== Zinc finger and BTB domain containing 2 (Zbtb2) in Rattus norvegicus ==

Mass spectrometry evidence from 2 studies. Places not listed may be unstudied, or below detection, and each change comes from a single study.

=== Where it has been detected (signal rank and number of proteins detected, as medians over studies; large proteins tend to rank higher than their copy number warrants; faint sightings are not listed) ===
INS-1E cells [#4400 of 10000 (1 study)]

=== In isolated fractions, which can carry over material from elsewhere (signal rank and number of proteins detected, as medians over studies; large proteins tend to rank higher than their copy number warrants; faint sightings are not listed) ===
INS-1E cells, membranes [#2200 of 9300 (1 study)]

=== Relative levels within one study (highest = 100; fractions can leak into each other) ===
fractions of INS-1E cells: membranes 100, nucleus 37, whole 36, cytoplasm 17

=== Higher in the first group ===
iE-DAP with CDX vs iE-DAP alone — rat alveolar macrophage NR8383 cells — 1.6× (n=4)

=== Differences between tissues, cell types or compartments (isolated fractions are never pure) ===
cytoplasm vs total lysate — Rattus norvegicus INS-1E cells — 3.3× lower (n=3)
membrane fraction vs total lysate — Rattus norvegicus INS-1E cells — 2.3× higher (n=3)